== Polar metabolite changes in human U2OS cells 4 hours after synthetic PERK activation ==

The dimerizer AP20187 activates an engineered PERK kinase in these U2OS osteosarcoma cells. This leads to eIF2α phosphorylation and the integrated stress response, without the other branches of ER stress signalling. Cells with intact ATF4, the response's main transcription factor, were treated for 4 hours and compared with vehicle-treated cells.

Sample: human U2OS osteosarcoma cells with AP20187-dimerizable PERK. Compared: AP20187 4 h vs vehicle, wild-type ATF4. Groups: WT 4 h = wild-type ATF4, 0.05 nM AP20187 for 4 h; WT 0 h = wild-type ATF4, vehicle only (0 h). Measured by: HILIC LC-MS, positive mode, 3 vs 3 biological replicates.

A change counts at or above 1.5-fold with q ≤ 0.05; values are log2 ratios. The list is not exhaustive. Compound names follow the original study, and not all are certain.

Of 139 compounds compared, 6 were higher and 2 lower in “WT 4 h” than in “WT 0 h”.

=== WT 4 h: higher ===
  N2-Acetyllysine — +1.5, 3/3 agree
  4-Hydroxyproline — +0.9, 3/3 agree
  Inosine — +0.7, 3/3 agree
  Phosphoethanolamine — +0.7, 3/3 agree
  Phosphoserine — +0.6, 3/3 agree
  Glucose 6-phosphate — +0.6, 3/3 agree

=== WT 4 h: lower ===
  Phosphoenolpyruvic acid — -0.6, 3/3 agree
  Sphingosine — -0.6, 3/3 agree

N2-acetyllysine shows the largest rise. Phosphoethanolamine, phosphoserine and glucose 6-phosphate begin to increase, and phosphoenolpyruvate and sphingosine fall.